**Sorbitol-6-phosphate 2-dehydrogenase (srlD) in Escherichia coli [P05707]**

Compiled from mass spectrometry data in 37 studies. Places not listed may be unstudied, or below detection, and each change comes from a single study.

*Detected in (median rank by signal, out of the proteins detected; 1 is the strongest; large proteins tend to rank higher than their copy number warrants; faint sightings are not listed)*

cultured cells (Escherichia coli with Escherichia phage hildybeyeler)	rank 660 of 2400 (1 study)
cultured cells	rank 650 of 1800 (28 studies, middle half 450 to 990)
adhered cells	rank 540 of 1000 (1 study)
cultured cells (Escherichia coli with Escherichia virus T7)	rank 950 of 2700 (1 study)

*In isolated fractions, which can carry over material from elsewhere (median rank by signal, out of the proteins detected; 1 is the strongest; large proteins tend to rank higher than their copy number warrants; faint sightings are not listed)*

cultured cells, Tris-soluble fraction	rank 200 of 830 (1 study)
cultured cells, insoluble fraction	rank 380 of 1900 (1 study)
cultured cells, membrane vesicles	rank 420 of 1500 (1 study)
cultured cells, membrane vesicles, gradient fraction 8	rank 550 of 2000 (1 study)

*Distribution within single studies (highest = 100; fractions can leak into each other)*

fractions of cultured cells: membrane vesicles 100, membrane vesicles, gradient fraction 8 95, membrane vesicles, gradient fraction 10 80, membrane vesicles, gradient fraction 7 77, down to membrane vesicles, gradient fraction 3 42
fractions of cultured cells: Tris-soluble fraction 100

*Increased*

CP4-57 prophage deletion vs wild type, both with pMW118 vector — Escherichia coli BW25113 cultures carrying the pMW118 vector — 1.5× (n=3)
CP4-57 prophage deletion vs wild type, mid-log in LB — Escherichia coli MG1655 cultures — 1.8× (n=3)
ssrA deletion vs wild type, mid-log in LB — Escherichia coli MG1655 cultures — 1.6× (n=3)
periplasmic hGH production (Hbp signal peptide) vs empty vector — Escherichia coli W3110 Δrha cells carrying a rhamnose-inducible expression vector, grown in LB — 4.8× (n=3)
periplasmic hGH production (PhoA signal peptide) vs empty vector — Escherichia coli W3110 Δrha cells carrying a rhamnose-inducible expression vector, grown in LB — 3.2× (n=3)

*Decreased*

L31 deletion vs wild type — Escherichia coli K-12 MG1655 cells — 6.1× (n=3)
dnaKJ deletion vs wild type — Escherichia coli MG1655 cells grown in LB — 4.9× (n=2)
dnaKJ and lon deletion vs wild type — Escherichia coli MG1655 cells grown in LB — 1.9× (n=2)
nanopillar surface NW-850-5 vs smooth titanium control surface — Escherichia coli K12 cells recovered from titanium discs after 24 h — 2.7× (n=3)
nitroxoline-resistant mutant M7 vs wild type — Escherichia coli ATCC 25922 grown to early stationary phase in Mueller-Hinton broth — 2.3× (n=4)
lon E240K suppressor vs rnpA49 parent, both at 30 C — Escherichia coli K-12 MG1655 cultures — 2.2× (n=2)
lon E240K suppressor vs rnpA49 parent, both at 40 C — Escherichia coli K-12 MG1655 cultures — 1.8× (n=2)
5x rnpA49 amplification vs rnpA49 parent, both at 30 C — Escherichia coli K-12 MG1655 cultures — 2.2× (n=2)
5x rnpA49 amplification vs rnpA49 parent, both at 40 C — Escherichia coli K-12 MG1655 cultures — 1.4× (n=2)
corramycin (0.125x MIC) vs DMSO — Escherichia coli ATCC 25922 cells grown in LB to early stationary phase — quantified only in DMSO control (n=4)
tolC ybjP double deletion vs wild type, exponential phase — Escherichia coli BW25113 cells grown in Mueller Hinton broth, exponential phase — 1.6× (n=3)
tolC ybjP double deletion vs wild type, stationary phase — Escherichia coli BW25113 cells grown in Mueller Hinton broth, stationary phase — 1.7× (n=3)

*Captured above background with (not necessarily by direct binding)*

phosphohistidine analog probe pull-down vs methyl control probe pull-down — photoaffinity probe streptavidin pull-downs from Escherichia coli K-12 lysate — 27× (n=3)